== RPN9A (26S proteasome non-ATPase regulatory subunit 13 homolog A), Arabidopsis thaliana ==

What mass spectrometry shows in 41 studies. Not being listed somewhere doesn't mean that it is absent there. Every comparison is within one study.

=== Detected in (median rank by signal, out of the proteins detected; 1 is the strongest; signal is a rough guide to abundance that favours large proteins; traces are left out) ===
seed: #470 of 7800 (1 study)
cultured cells: #790 of 3500 (3 studies, 590 to 1200)
root: #1200 of 6600 (5 studies, 390 to 4400)
shoot: #1100 of 4400 (5 studies, 560 to 3100)
rosette: #1200 of 4600 (2 studies, 650 to 1700)
whole plant: #1200 of 4600 (5 studies, 710 to 1900)
seedling: #1400 of 3800 (13 studies, middle half 1000 to 1900)
embryo: #990 of 1900 (1 study)
leaf epidermis: #1400 of 3700 (1 study)
dry seed: #1300 of 2800 (1 study)
cell suspension culture: #2100 of 4800 (1 study)
seedling (Arabidopsis thaliana with Actinacidiphila bryophytorum): #1600 of 2400 (1 study)
leaf epidermis (Arabidopsis thaliana with Fusarium graminearum): #2000 of 3600 (1 study)
seedling (Arabidopsis thaliana with Actinacidiphila cocklensis): #1600 of 2400 (1 study)
leaf: #2100 of 3700 (3 studies, 1900 to 2500)
mature pollen: #2200 of 3700 (1 study)

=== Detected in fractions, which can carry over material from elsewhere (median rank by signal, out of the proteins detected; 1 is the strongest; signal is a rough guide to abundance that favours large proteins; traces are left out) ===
seed, polysomes: #200 of 5300 (1 study)
cultured cells, clathrin-coated vesicles: #400 of 3400 (1 study)
seed, monosomes: #600 of 6300 (1 study)
inflorescence, nuclei-enriched extract: #840 of 3200 (1 study)
cell suspension culture, soluble fraction: #1300 of 6000 (1 study)

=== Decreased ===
whole seedlings of Arabidopsis thaliana Col-0 grown 3 days in the dark; 24 h white light vs 0 h (etiolated): 1.5-fold (n=3)
whole seedlings of Arabidopsis thaliana Col-0 grown 3 days in the dark; 48 h white light vs 0 h (etiolated): 1.6-fold (n=3)
whole seedlings of Arabidopsis thaliana Col-0 grown 3 days in the dark; 72 h white light vs 0 h (etiolated): 2-fold (n=3)
whole seedlings of Arabidopsis thaliana Col-0 grown 3 days in the dark; 96 h white light vs 0 h (etiolated): 2.7-fold (n=3)